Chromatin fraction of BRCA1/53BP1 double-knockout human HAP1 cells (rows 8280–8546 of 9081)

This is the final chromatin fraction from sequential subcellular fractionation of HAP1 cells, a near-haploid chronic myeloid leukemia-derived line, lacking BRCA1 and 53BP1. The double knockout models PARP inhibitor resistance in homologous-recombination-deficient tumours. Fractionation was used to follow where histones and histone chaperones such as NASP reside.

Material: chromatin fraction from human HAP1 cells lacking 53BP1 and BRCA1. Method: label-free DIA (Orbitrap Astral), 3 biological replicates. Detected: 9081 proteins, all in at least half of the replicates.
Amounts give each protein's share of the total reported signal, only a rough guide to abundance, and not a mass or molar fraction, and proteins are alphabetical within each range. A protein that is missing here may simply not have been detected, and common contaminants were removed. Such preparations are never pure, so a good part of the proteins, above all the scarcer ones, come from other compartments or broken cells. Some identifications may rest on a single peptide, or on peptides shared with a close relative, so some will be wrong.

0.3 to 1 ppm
gene name	protein
A4GALT	Lactosylceramide 4-alpha-galactosyltransferase
AASDH	Beta-alanine-activating enzyme
ABCA1	Phospholipid-transporting ATPase ABCA1
ACADL	Long-chain specific acyl-CoA dehydrogenase, mitochondrial
ACTR3B	Actin-related protein 3B
ADAT2	tRNA-specific adenosine deaminase 2
ADIPOR2	Adiponectin receptor protein 2
AHNAK2	Protein AHNAK2
ALKBH6	Probable RNA/DNA demethylase ALKBH6
ANAPC13	Anaphase-promoting complex subunit 13
ANKLE1	Ankyrin repeat and LEM domain-containing protein 1
ANKRD44	Serine/threonine-protein phosphatase 6 regulatory ankyrin repeat subunit B
APOBEC3F	DNA dC->dU-editing enzyme APOBEC-3F
ARHGAP27	Rho GTPase-activating protein 27
ARHGAP39	Rho GTPase-activating protein 39
ARMC5	Armadillo repeat-containing protein 5
ASIC1	Acid-sensing ion channel 1
B3GNT5	Lactosylceramide 1,3-N-acetyl-beta-D-glucosaminyltransferase
B9D1	B9 domain-containing protein 1
BACE1	Beta-secretase 1
BBS1	BBSome complex member BBS1
BCLAF3	BCLAF1 and THRAP3 family member 3
BEND7	BEN domain-containing protein 7
BICRAL	BRD4-interacting chromatin-remodeling complex-associated protein-like
BNC2	Zinc finger protein basonuclin-2
BRAF	Serine/threonine-protein kinase B-raf
BTBD10	BTB/POZ domain-containing protein 10
C2orf76	UPF0538 protein C2orf76
C8orf82	UPF0598 protein C8orf82
CAMKK1	Calcium/calmodulin-dependent protein kinase kinase 1
CAMKMT	Calmodulin-lysine N-methyltransferase
CASKIN1	Caskin-1
CCDC106	Coiled-coil domain-containing protein 106
CCDC92	Coiled-coil domain-containing protein 92
CD55	Complement decay-accelerating factor
CDH3	Cadherin-3
CEP68	Centrosomal protein of 68 kDa
CEP70	Centrosomal protein of 70 kDa
CLTCL1	Clathrin heavy chain 2
CNNM1	Metal transporter CNNM1
CNTRL	Centriolin
CPXM1	Probable carboxypeptidase X1
CREM	cAMP-responsive element modulator
CSF1	Macrophage colony-stimulating factor 1
CUEDC1	CUE domain-containing protein 1
DENND3	DENN domain-containing protein 3
DMWD	Dystrophia myotonica WD repeat-containing protein
DPEP1	Dipeptidase 1
DXO	Decapping and exoribonuclease protein
E2F2	Transcription factor E2F2
E2F7	Transcription factor E2F7
EDARADD	Ectodysplasin-A receptor-associated adapter protein
EEF1AKMT4/EEF1AKMT4-ECE2	EEF1A lysine methyltransferase 4
EIF4EBP2	Eukaryotic translation initiation factor 4E-binding protein 2
ELAPOR2	Endosome/lysosome-associated apoptosis and autophagy regulator family member 2
ELF4	ETS-related transcription factor Elf-4
ELFN2	Protein phosphatase 1 regulatory subunit 29
ELOVL2	Very long chain fatty acid elongase 2
ENTR1	Endosome-associated-trafficking regulator 1
EPHX4	Epoxide hydrolase 4
EXT1	Exostosin-1
FAM193B	Protein FAM193B
FAM200C	Protein FAM200C
FAM222B	Protein FAM222B
FBXL4	F-box/LRR-repeat protein 4
FCHO1	F-BAR domain only protein 1
FGF13	Fibroblast growth factor 13
FLT4	Vascular endothelial growth factor receptor 3
FN1	Fibronectin
FOSL1	Fos-related antigen 1
FOXF2	Forkhead box protein F2
FOXO1	Forkhead box protein O1
FURIN	Furin
GABARAPL1	Gamma-aminobutyric acid receptor-associated protein-like 1
GDPGP1	GDP-D-glucose phosphorylase 1
GFOD2	Glucose-fructose oxidoreductase domain-containing protein 2
GK2	Glycerol kinase 2
GNB5	Guanine nucleotide-binding protein subunit beta-5
GPBP1L1	Vasculin-like protein 1
GSKIP	GSK3B-interacting protein
GTPBP2	GTP-binding protein 2
HAGHL	Hydroxyacylglutathione hydrolase-like protein
HAPSTR1	HUWE1-associated protein modifying stress responses 1
HDDC3	Guanosine-3',5'-bis(diphosphate) 3'-pyrophosphohydrolase MESH1
HOXA1	Homeobox protein Hox-A1
HOXD13	Homeobox protein Hox-D13
HS6ST1	Heparan-sulfate 6-O-sulfotransferase 1
HS6ST2	Heparan-sulfate 6-O-sulfotransferase 2
HSD17B6	17-beta-hydroxysteroid dehydrogenase type 6
HSF2	Heat shock factor protein 2
HSP90AA2P	Heat shock protein HSP 90-alpha A2
HTD2	Hydroxyacyl-thioester dehydratase type 2, mitochondrial
ICA1	Islet cell autoantigen 1
IGSF1	Immunoglobulin superfamily member 1
IPP	Actin-binding protein IPP
IRAK4	Interleukin-1 receptor-associated kinase 4
ITPRIPL1	Inositol 1,4,5-trisphosphate receptor-interacting protein-like 1
JCHAIN	Immunoglobulin J chain
KAT2B	Histone acetyltransferase KAT2B
KATNIP	Katanin-interacting protein
KBTBD7	Kelch repeat and BTB domain-containing protein 7
KCNH2	Voltage-gated inwardly rectifying potassium channel KCNH2
KCNN1	Small conductance calcium-activated potassium channel protein 1
KDM7A	Lysine-specific demethylase 7A
KDM8	Bifunctional peptidase and arginyl-hydroxylase JMJD5
KLHDC8B	Kelch domain-containing protein 8B
LEPROTL1	Leptin receptor overlapping transcript-like 1
LIPT1	Lipoyl amidotransferase LIPT1, mitochondrial
LRFN3	Leucine-rich repeat and fibronectin type-III domain-containing protein 3
LRIG3	Leucine-rich repeats and immunoglobulin-like domains protein 3
LRR1	Leucine-rich repeat protein 1
LURAP1	Leucine rich adaptor protein 1
MAP4K2	Mitogen-activated protein kinase kinase kinase kinase 2
MAPKBP1	Mitogen-activated protein kinase-binding protein 1
MAST3	Microtubule-associated serine/threonine-protein kinase 3
MED10	Mediator of RNA polymerase II transcription subunit 10
MED29	Mediator of RNA polymerase II transcription subunit 29
MFSD13A	Transmembrane protein 180
MFSD14B	Hippocampus abundant transcript-like protein 1
MFSD3	Major facilitator superfamily domain-containing protein 3
MICU3	Calcium uptake protein 3, mitochondrial
MLIP	Muscular LMNA-interacting protein
MMACHC	Cyanocobalamin reductase / alkylcobalamin dealkylase
MORC4	MORC family CW-type zinc finger protein 4
MSRB3	Methionine-R-sulfoxide reductase B3
MTMR7	Phosphatidylinositol-3-phosphate phosphatase MTMR7
MYO18B	Unconventional myosin-XVIIIb
MYSM1	Deubiquitinase MYSM1
NACC2	Nucleus accumbens-associated protein 2
NAPB	Beta-soluble NSF attachment protein
NDFIP1	NEDD4 family-interacting protein 1
NDST2	Bifunctional heparan sulfate N-deacetylase/N-sulfotransferase 2
NEB	Nebulin
NEK6	Serine/threonine-protein kinase Nek6
NKX2-4	Homeobox protein Nkx-2.4
NMNAT3	Nicotinamide/nicotinic acid mononucleotide adenylyltransferase 3
NRN1	Neuritin
NRSN2	Neurensin-2
NUDT22	Uridine diphosphate glucose pyrophosphatase NUDT22
OAZ2	Ornithine decarboxylase antizyme 2
PALB2	Partner and localizer of BRCA2
PDZD4	PDZ domain-containing protein 4
PEX11G	Peroxisomal membrane protein 11C
PFKFB4	6-phosphofructo-2-kinase/fructose-2,6-bisphosphatase 4
PGAP6	Post-GPI attachment to proteins factor 6
PGBD1	PiggyBac transposable element-derived protein 1
PHLDB3	Pleckstrin homology-like domain family B member 3
PLCB1	1-phosphatidylinositol 4,5-bisphosphate phosphodiesterase beta-1
PLCB4	1-phosphatidylinositol 4,5-bisphosphate phosphodiesterase beta-4
PLD1	Phospholipase D1
PNMA6A	Paraneoplastic antigen-like protein 6A
PNRC1	Proline-rich nuclear receptor coactivator 1
PPP2R5B	Serine/threonine-protein phosphatase 2A 56 kDa regulatory subunit beta isoform
PPRC1	Peroxisome proliferator-activated receptor gamma coactivator-related protein 1
PRDM16	Histone-lysine N-methyltransferase PRDM16
PREX1	Phosphatidylinositol 3,4,5-trisphosphate-dependent Rac exchanger 1 protein
PRR15	Proline-rich protein 15
PTRHD1	Putative peptidyl-tRNA hydrolase PTRHD1
PUS7L	Pseudouridylate synthase PUS7L
PWWP2B	PWWP domain-containing protein 2B
PXDC1	PX domain-containing protein 1
R3HDM2	R3H domain-containing protein 2
RAB11FIP4	Rab11 family-interacting protein 4
RAB33A	Ras-related protein Rab-33A
RAB40B	Ras-related protein Rab-40B
RAD51B	DNA repair protein RAD51 homolog 2
RAD54L	DNA repair and recombination protein RAD54-like
RBL2	Retinoblastoma-like protein 2
RBM48	RNA-binding protein 48
RCAN1	Calcipressin-1
REXO5	RNA exonuclease 5
RFNG	Beta-1,3-N-acetylglucosaminyltransferase radical fringe
RGPD1/RGPD2	RANBP2-like and GRIP domain-containing protein 1
RGS12	Regulator of G-protein signaling 12
RGS19	Regulator of G-protein signaling 19
RIMS4	Regulating synaptic membrane exocytosis protein 4
RNF115	E3 ubiquitin-protein ligase RNF115
RNF135	E3 ubiquitin-protein ligase RNF135
RPS6KA6	Ribosomal protein S6 kinase alpha-6
RPS6KB2	Ribosomal protein S6 kinase beta-2
RTN4RL2	Reticulon-4 receptor-like 2
RUFY3	Protein RUFY3
RUNX1	Runt-related transcription factor 1
RUSC2	AP-4 complex accessory subunit RUSC2
RYK	Tyrosine-protein kinase RYK
S100A14	Protein S100-A14
SARAF	Store-operated calcium entry-associated regulatory factor
SAT2	Thialysine N-epsilon-acetyltransferase
SEMA4B	Semaphorin-4B
SFMBT2	Scm-like with four MBT domains protein 2
SFXN3	Sideroflexin-3
SGMS1	Phosphatidylcholine:ceramide cholinephosphotransferase 1
SH2B1	SH2B adapter protein 1
SHARPIN	Sharpin
SHFL	Shiftless antiviral inhibitor of ribosomal frameshifting protein
SIDT2	SID1 transmembrane family member 2
SLC16A13	Monocarboxylate transporter 13
SLC16A7	Monocarboxylate transporter 2
SLC22A23	Solute carrier family 22 member 23
SLC24A4	Sodium/potassium/calcium exchanger 4
SLC25A23	Mitochondrial adenyl nucleotide antiporter SLC25A23
SLC25A36	Solute carrier family 25 member 36
SLC25A39	Mitochondrial glutathione transporter SLC25A39
SLC25A53	Solute carrier family 25 member 53
SLC29A4	Equilibrative nucleoside transporter 4
SLC48A1	Heme transporter HRG1
SLC4A8	Electroneutral sodium bicarbonate exchanger 1
SLC9A8	Sodium/hydrogen exchanger 8
SLF2	SMC5-SMC6 complex localization factor protein 2
SMYD4	Protein-lysine N-methyltransferase SMYD4
SNAPC2	snRNA-activating protein complex subunit 2
SNN	Stannin
SOWAHC	Ankyrin repeat domain-containing protein SOWAHC
SOX4	Transcription factor SOX-4
SPICE1	Spindle and centriole-associated protein 1
SPPL3	Signal peptide peptidase-like 3
SPRYD3	SPRY domain-containing protein 3
SUMF1	Formylglycine-generating enzyme
SYK	Tyrosine-protein kinase SYK
SYP	Synaptophysin
SZT2	KICSTOR complex protein SZT2
TAB3	TGF-beta-activated kinase 1 and MAP3K7-binding protein 3
TBCCD1	TBCC domain-containing protein 1
TBX3	T-box transcription factor TBX3
TBXA2R	Thromboxane A2 receptor
TET3	Methylcytosine dioxygenase TET3
TFCP2L1	Transcription factor CP2-like protein 1
THEMIS2	Protein THEMIS2
THSD7B	Thrombospondin type-1 domain-containing protein 7B
TIGD2	Tigger transposable element-derived protein 2
TLR2	Toll-like receptor 2
TMEM127	Transmembrane protein 127
TMEM132A	Transmembrane protein 132A
TMEM175	Endosomal/lysosomal proton channel TMEM175
TMEM208	Transmembrane protein 208
TRAPPC14	Trafficking protein particle complex subunit 14
TSHZ3	Teashirt homolog 3
TTLL5	Tubulin polyglutamylase TTLL5
TUBD1	Tubulin delta chain
TULP3	Tubby-related protein 3
UHMK1	Serine/threonine-protein kinase Kist
UQCC4	Ubiquinol-cytochrome c reductase complex assembly factor 4
USP17L15/USP17L12/USP17L22/…	Ubiquitin carboxyl-terminal hydrolase 17-like protein 15
VCPKMT	Protein N-lysine methyltransferase METTL21D
VPS37D	Vacuolar protein sorting-associated protein 37D
WIPF1	WAS/WASL-interacting protein family member 1
YJU2B	Probable splicing factor YJU2B
ZFYVE9	Zinc finger FYVE domain-containing protein 9
ZGRF1	5'-3' DNA helicase ZGRF1
ZNF100	Zinc finger protein 100
ZNF16	Zinc finger protein 16
ZNF184	Zinc finger protein 184
ZNF263	Zinc finger protein 263
ZNF268	Zinc finger protein 268
ZNF3	Zinc finger protein 3
ZNF367	Zinc finger protein 367
ZNF483	Zinc finger protein 483
ZNF518B	Zinc finger protein 518B
ZNF552	Zinc finger protein 552
ZNF680	Zinc finger protein 680
ZNF689	Zinc finger protein 689
ZNF746/ZNF783/ZNF212	Zinc finger protein 746
ZRANB1	Ubiquitin thioesterase ZRANB1
ZSCAN26	Zinc finger and SCAN domain-containing protein 26
ZSCAN29	Zinc finger and SCAN domain-containing protein 29
ZSCAN5A	Zinc finger and SCAN domain-containing protein 5A
ZSWIM8	Zinc finger SWIM domain-containing protein 8